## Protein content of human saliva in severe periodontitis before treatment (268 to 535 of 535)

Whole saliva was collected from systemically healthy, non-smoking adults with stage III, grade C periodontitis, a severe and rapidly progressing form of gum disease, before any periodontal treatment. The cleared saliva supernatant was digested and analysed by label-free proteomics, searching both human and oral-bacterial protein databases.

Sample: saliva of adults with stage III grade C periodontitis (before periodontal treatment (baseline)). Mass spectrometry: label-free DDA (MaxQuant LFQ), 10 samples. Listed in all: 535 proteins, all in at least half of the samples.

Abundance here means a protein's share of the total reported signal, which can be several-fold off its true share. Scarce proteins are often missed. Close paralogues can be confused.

rank	gene	name	share (ppm)
268	ENDOU	Uridylate-specific endoribonuclease	190
269	HSPA4	Heat shock 70 kDa protein 4	180
270	CAPN1	Calpain-1 catalytic subunit	180
271	GOLM1	Golgi membrane protein 1	180
272	CNN2	Calponin-2	180
273	hpar_c_26_2006	Haemophilus parainfluenzae ATCC 33392 [2 - 1105] ORF	180
274	BST1	ADP-ribosyl cyclase/cyclic ADP-ribose hydrolase 2	180
275	ASAH1	Acid ceramidase	180
276	PCMT1	Protein-L-isoaspartate(D-aspartate) O-methyltransferase	180
277	NPEPPS	Puromycin-sensitive aminopeptidase	180
278	KRT14	Keratin, type I cytoskeletal 14	180
279	ARHGAP1	Rho GTPase-activating protein 1	180
280	GCA	Grancalcin	180
281	BPI	Bactericidal permeability-increasing protein	180
282	PGM2	Phosphopentomutase	170
283	EHD1	EH domain-containing protein 1	170
284	sspu_c_6_983	Selenomonas sputigena ATCC 35185 [62405 - 61116] (REVERSE SENSE) ORF	170
285	HRG	Histidine-rich glycoprotein	170
286	NQO2	Ribosyldihydronicotinamide dehydrogenase [quinone]	170
287	PON1	Serum paraoxonase/arylesterase 1	170
288	LGALS3	Galectin-3	160
289	ANP32A	Acidic leucine-rich nuclear phosphoprotein 32 family member A	160
290	RAC2/RAC1/RAC3	Ras-related C3 botulinum toxin substrate 2	160
291	PSMB4	Proteasome subunit beta type-4	160
292	ADSS2	Adenylosuccinate synthetase isozyme 2	160
293	TMPO	Lamina-associated polypeptide 2, isoforms beta/gamma	160
294	PSMA5	Proteasome subunit alpha type-5	150
295	PSMB2	Proteasome subunit beta type-2	150
296	PPL	Periplakin	150
297	PDXK	Pyridoxal kinase	150
298	RNASET2	Ribonuclease T2	150
299	HSP90AB1	Heat shock protein HSP 90-beta	150
300	TPT1	Translationally-controlled tumor protein	150
301	SERPINB3	Serpin B3	150
302	SERPINA6	Corticosteroid-binding globulin	140
303	psco_c_30_1883	Prevotella scopus JCM 17725 [27362 - 25749] (REVERSE SENSE) ORF	140
304	CAMP	Cathelicidin antimicrobial peptide	140
305	ITGAM	Integrin alpha-M	130
306	PSMB8	Proteasome subunit beta type-8	130
307	RAB2A	Ras-related protein Rab-2A	130
308	HNRNPA1/HNRNPA1L2	Heterogeneous nuclear ribonucleoprotein A1	130
309	GOT1	Aspartate aminotransferase, cytoplasmic	130
310	GLOD4	Glyoxalase domain-containing protein 4	130
311	CRISP3	Cysteine-rich secretory protein 3	130
312	HINT1	Adenosine 5'-monophosphoramidase HINT1	130
313	AHCY	Adenosylhomocysteinase	130
314	IL36A	Interleukin-36 alpha	130
315	FAM3D	Protein FAM3D	130
316	TYMP	Thymidine phosphorylase	130
317	AKR1A1	Aldo-keto reductase family 1 member A1	130
318	HPRT1	Hypoxanthine-guanine phosphoribosyltransferase	130
319	PTBP1	Polypyrimidine tract-binding protein 1	120
320	APOA4	Apolipoprotein A-IV	120
321	MSRA	Mitochondrial peptide methionine sulfoxide reductase	120
322	KRT5	Keratin, type II cytoskeletal 5	120
323	PGLS	6-phosphogluconolactonase	120
324	KRT2	Keratin, type II cytoskeletal 2 epidermal	120
325	NHERF1	Na(+)/H(+) exchange regulatory cofactor NHE-RF1	120
326	RAP1B/RAP1A/RAP1BL	Ras-related protein Rap-1b	120
327	UBE2N/UBE2NL	Ubiquitin-conjugating enzyme E2 N	110
328	CES2	Cocaine esterase	110
329	HNRNPK	Heterogeneous nuclear ribonucleoprotein K	110
330	CEACAM6	Cell adhesion molecule CEACAM6	110
331	CEACAM8	Cell adhesion molecule CEACAM8	110
332	CPE	Carboxypeptidase E	110
333	CS	Citrate synthase, mitochondrial	110
334	CAB39	Calcium-binding protein 39	110
335	RPE	Ribulose-phosphate 3-epimerase	110
336	CTSZ	Cathepsin Z	110
337	PLEC	Plectin	110
338	ITGB2	Integrin beta-2	110
339	PDCD6IP	Programmed cell death 6-interacting protein	110
340	NCF4	Neutrophil cytosol factor 4	110
341	LAMTOR5	Ragulator complex protein LAMTOR5	100
342	AKR1B10	Aldo-keto reductase family 1 member B10	100
343	ANPEP	Aminopeptidase N	100
344	EEF1D	Elongation factor 1-delta	100
345	PRKCSH	Glucosidase 2 subunit beta	100
346	SLC4A1	Band 3 anion transport protein	100
347	ALDOC	Fructose-bisphosphate aldolase C	100
348	QSOX1	Sulfhydryl oxidase 1	100
349	ATP5F1B	ATP synthase F(1) complex subunit beta, mitochondrial	100
350	HEXB	Beta-hexosaminidase subunit beta	100
351	GNB1	Guanine nucleotide-binding protein G(I)/G(S)/G(T) subunit beta-1	100
352	CLTC	Clathrin heavy chain 1	99
353	RHOA/RHOC	Transforming protein RhoA	99
354	HMGB2	High mobility group protein B2	99
355	GNAI2	Guanine nucleotide-binding protein G(i) subunit alpha-2	98
356	PSMB1	Proteasome subunit beta type-1	98
357	PTGR1	Prostaglandin reductase 1	98
358	IGHV3-7/IGHV3-9	Immunoglobulin heavy variable 3-7	98
359	FERMT3	Fermitin family homolog 3	98
360	DPP3	Dipeptidyl peptidase 3	96
361	CAPNS1	Calpain small subunit 1	96
362	AIF1	Allograft inflammatory factor 1	95
363	CHI3L2	Chitinase-3-like protein 2	94
364	ARF1/ARF3	ADP-ribosylation factor 1	94
365	CLCA4	Calcium-activated chloride channel regulator 4	94
366	PRCP	Lysosomal Pro-X carboxypeptidase	94
367	CEACAM5/CEACAM3	Cell adhesion molecule CEACAM5	93
368	HSP90B1	Endoplasmin	90
369	CTSC	Dipeptidyl peptidase 1	89
370	C1S	Complement C1s subcomponent	88
371	IDH1	Isocitrate dehydrogenase [NADP] cytoplasmic	87
372	PTPN6	Tyrosine-protein phosphatase non-receptor type 6	86
373	ENOPH1	Enolase-phosphatase E1	85
374	ALAD	Delta-aminolevulinic acid dehydratase	84
375	PRDX3	Thioredoxin-dependent peroxide reductase, mitochondrial	83
376	NIT2	Omega-amidase NIT2	83
377	RPLP2	Large ribosomal subunit protein P2	83
378	TSNAX	Translin-associated protein X	82
379	ECM1	Extracellular matrix protein 1	82
380	GDI1	Rab GDP dissociation inhibitor alpha	81
381	SPINK5	Serine protease inhibitor Kazal-type 5	81
382	ATP6V1A	V-type proton ATPase catalytic subunit A	81
383	PSME2	Proteasome activator complex subunit 2	80
384	YWHAH	14-3-3 protein eta	80
385	nwea_c_8_1120	Neisseria weaveri ATCC 51223 [97109 - 98293] ORF	80
386	AP1B1	AP-1 complex subunit beta-1	80
387	YWHAQ	14-3-3 protein theta	79
388	YWHAG	14-3-3 protein gamma	78
389	MACROH2A1	Core histone macro-H2A.1	77
390	RAN	GTP-binding nuclear protein Ran	77
391	MAN2B1	Lysosomal alpha-mannosidase	77
392	C5	Complement C5	76
393	CAPZA2	F-actin-capping protein subunit alpha-2	76
394	PRSS8	Prostasin	76
395	TUBA1C/TUBA1A/TUBA1B/…	Tubulin alpha-1C chain	74
396	GSS	Glutathione synthetase	73
397	SERPINF2	Alpha-2-antiplasmin	73
398	DYSF	Dysferlin	73
399	COTL1	Coactosin-like protein	72
400	BLMH	Bleomycin hydrolase	72
401	EEF1G	Elongation factor 1-gamma	72
402	vpardsm_c_1_1618	Veillonella parvula DSM 2008, Te3, ATCC 10790, JCM 1297 [1815019 - 1816158] ORF	71
403	SDCBP	Syntenin-1	69
404	KLK6	Kallikrein-6	68
405	GLO1	Lactoylglutathione lyase	67
406	PTX3	Pentraxin-related protein PTX3	65
407	C1R	Complement C1r subcomponent	65
408	ILF3	Interleukin enhancer-binding factor 3	64
409	NAPRT	Nicotinate phosphoribosyltransferase	63
410	ERH	Enhancer of rudimentary homolog	63
411	HBG2/HBG1	Hemoglobin subunit gamma-2	63
412	TPP1	Tripeptidyl-peptidase 1	62
413	PSMB3	Proteasome subunit beta type-3	61
414	RAB5C	Ras-related protein Rab-5C	61
415	GNS	N-acetylglucosamine-6-sulfatase	60
416	spar_c_9_1765	Streptococcus parasanguinis II F0405 [72861 - 74060] ORF	60
417	HNRNPL	Heterogeneous nuclear ribonucleoprotein L	59
418	CBR1	Carbonyl reductase [NADPH] 1	58
419	GGH	Gamma-glutamyl hydrolase	58
420	TMOD3	Tropomodulin-3	57
421	HEXA	Beta-hexosaminidase subunit alpha	56
422	PAM	Peptidyl-glycine alpha-amidating monooxygenase	56
423	GGCT	Gamma-glutamylcyclotransferase	56
424	CTBS	Di-N-acetylchitobiase	55
425	H2BC26/H2BC21/H2BC3/…	Histone H2B type 3-B	55
426	PLG	Plasminogen	54
427	XRCC6	X-ray repair cross-complementing protein 6	54
428	APOE	Apolipoprotein E	53
429	HNRNPH1/HNRNPH2	Heterogeneous nuclear ribonucleoprotein H	53
430	PLTP	Phospholipid transfer protein	52
431	C9	Complement component C9	52
432	RNPEP	Aminopeptidase B	52
433	BPGM	Bisphosphoglycerate mutase	52
434	STX7	Syntaxin-7	51
435	NAXE	NAD(P)H-hydrate epimerase	51
436	PSMB10	Proteasome subunit beta type-10	51
437	HNRNPD	Heterogeneous nuclear ribonucleoprotein D0	50
438	MAPK14	Mitogen-activated protein kinase 14	49
439	CLC	Galectin-10	49
440	MARCKS	Myristoylated alanine-rich C-kinase substrate	49
441	MNDA	Myeloid cell nuclear differentiation antigen	48
442	PSMA2	Proteasome subunit alpha type-2	48
443	C2	Complement C2	48
444	WARS1	Tryptophan--tRNA ligase, cytoplasmic	47
445	FUCA1	Tissue alpha-L-fucosidase	47
446	AMY2B	Alpha-amylase 2B	46
447	CDC42	Cell division control protein 42 homolog	46
448	HMGB1/HMGB1P1	High mobility group protein B1	46
449	CDH1	Cadherin-1	46
450	GNPDA1/GNPDA2	Glucosamine-6-phosphate deaminase 1	46
451	DSP	Desmoplakin	46
452	aot458_c_28_1509	Aggregatibacter sp. oral taxon 458 W10330 [2202 - 100] (REVERSE SENSE) ORF	46
453	GFUS	GDP-L-fucose synthase	45
454	RNASE2	Non-secretory ribonuclease	45
455	CFI	Complement factor I	45
456	SPRR3	Small proline-rich protein 3	44
457	pden2676_c_13_1828	Prevotella denticola JCM 13449 [42485 - 41430] (REVERSE SENSE) ORF	44
458	MVP	Major vault protein	43
459	SERPIND1	Heparin cofactor 2	42
460	ILF2	Interleukin enhancer-binding factor 2	41
461	APEH	Acylamino-acid-releasing enzyme	41
462	CTSL	Procathepsin L	41
463	nsic_c_21_2132	Neisseria sicca ATCC 29256 [2714 - 609] (REVERSE SENSE) ORF	41
464	MAPK1	Mitogen-activated protein kinase 1	41
465	SERPINF1	Pigment epithelium-derived factor	40
466	RAB21	Ras-related protein Rab-21	40
467	APEX1	DNA repair nuclease/redox regulator APEX1	40
468	STIP1	Stress-induced-phosphoprotein 1	40
469	UBQLN1/UBQLN2	Ubiquilin-1	40
470	TUBB4B/TUBB4A	Tubulin beta-4B chain	39
471	RNH1	Ribonuclease inhibitor	37
472	ANXA6	Annexin A6	36
473	SERPINA7	Thyroxine-binding globulin	35
474	SELENBP1	Methanethiol oxidase	35
475	PPA1	Inorganic pyrophosphatase	35
476	GUSB	Beta-glucuronidase	34
477	CASP14	Caspase-14	34
478	LRRFIP1	Leucine-rich repeat flightless-interacting protein 1	34
479	GLTP	Glycolipid transfer protein	34
480	IMPA1	Inositol monophosphatase 1	33
481	ANXA2/ANXA2P2	Annexin A2	32
482	TXNDC5	Thioredoxin domain-containing protein 5	32
483	EVPL	Envoplakin	32
484	CCT2	T-complex protein 1 subunit beta	31
485	C6	Complement component C6	31
486	BIN2	Bridging integrator 2	30
487	ATIC	Bifunctional purine biosynthesis protein ATIC	30
488	LSM2	U6 snRNA-associated Sm-like protein LSm2	29
489	CALU	Calumenin	29
490	PRB1	Basic salivary proline-rich protein 1	29
491	GNB2/GNB4	Guanine nucleotide-binding protein G(I)/G(S)/G(T) subunit beta-2	27
492	ALDH1A1	Aldehyde dehydrogenase 1A1	27
493	NCBIACDZ_c_1_413	Gemella haemolysans ATCC 10379 [431348 - 431611] ORF	26
494	UNC13D	Protein unc-13 homolog D	26
495	sinfelix_c_11_1938	Selenomonas infelix ATCC 43532 [25512 - 24184] (REVERSE SENSE) ORF	25
496	PRR27	Proline-rich protein 27	25
497	FKBP4	Peptidyl-prolyl cis-trans isomerase FKBP4	25
498	fper2555_c_3_709	Fusobacterium periodonticum 1_1_41FAA [49855 - 51237] ORF	25
499	OLR1	Oxidized low-density lipoprotein receptor 1	24
500	RPSA	Small ribosomal subunit protein uS2	24
501	PREP	Prolyl endopeptidase	24
502	KRT6A	Keratin, type II cytoskeletal 6A	24
503	LMNA	Prelamin-A/C	23
504	CANT1	Soluble calcium-activated nucleotidase 1	22
505	PSMA6	Proteasome subunit alpha type-6	22
506	HCLS1	Hematopoietic lineage cell-specific protein	22
507	vpardsm_c_1_1150	Veillonella parvula DSM 2008, Te3, ATCC 10790, JCM 1297 [1299814 - 1300803] ORF	21
508	cper_c_2_255	Centipeda periodontii DSM 2778 [59927 - 58596] (REVERSE SENSE) ORF	20
509	CRKL	Crk-like protein	20
510	DBNL	Drebrin-like protein	20
511	KLK12	Kallikrein-12	19
512	TPPP3	Tubulin polymerization-promoting protein family member 3	19
513	MTAP	S-methyl-5'-thioadenosine phosphorylase	18
514	NUMA1	Nuclear mitotic apparatus protein 1	18
515	NAPA	Alpha-soluble NSF attachment protein	18
516	VNN2	Pantetheine hydrolase VNN2	18
517	VPS35	Vacuolar protein sorting-associated protein 35	18
518	GSTM2	Glutathione S-transferase Mu 2	17
519	H6PD	GDH/6PGL endoplasmic bifunctional protein	17
520	FURIN	Furin	15
521	SKP1	S-phase kinase-associated protein 1	15
522	GMFG	Glia maturation factor gamma	15
523	PPP5C	Serine/threonine-protein phosphatase 5	15
524	PROM1	Prominin-1	15
525	IQGAP2	Ras GTPase-activating-like protein IQGAP2	15
526	ACTL6A	Actin-like protein 6A	14
527	ARCN1	Coatomer subunit delta	13
528	CORO7	Coronin-7	12
529	CLEC3B	Tetranectin	12
530	HDHD2	Haloacid dehalogenase-like hydrolase domain-containing protein 2	12
531	PSMC3	26S proteasome regulatory subunit 6A	11
532	SPTA1	Spectrin alpha chain, erythrocytic 1	11
533	FBLN1	Fibulin-1	7.8
534	ACOX1	Peroxisomal acyl-coenzyme A oxidase 1	7.5
535	VSIG10L	V-set and immunoglobulin domain-containing protein 10-like	7.4